## Si:ch211-113g11.6 isoform X1 (si:ch211-113g11.6) in Danio rerio [A0A8M2B505]

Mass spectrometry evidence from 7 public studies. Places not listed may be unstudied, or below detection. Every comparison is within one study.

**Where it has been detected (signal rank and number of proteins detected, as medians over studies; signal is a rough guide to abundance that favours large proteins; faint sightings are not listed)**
  telencephalon  no. 130 of 700 (1 study)
  tectum and habenula  no. 200 of 720 (1 study)
  medulla oblongata  no. 190 of 580 (1 study)
  larva  no. 1700 of 6000 (1 study)
  eye  no. 1700 of 2700 (1 study)
  embryo  no. 3700 of 7700 (1 study)
  larval trunk  no. 3200 of 5700 (1 study)
  atrium  no. 3600 of 5300 (1 study)

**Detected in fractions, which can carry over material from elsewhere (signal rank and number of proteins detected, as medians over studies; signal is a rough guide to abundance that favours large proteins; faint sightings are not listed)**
  brain, myelin  no. 110 of 480 (1 study)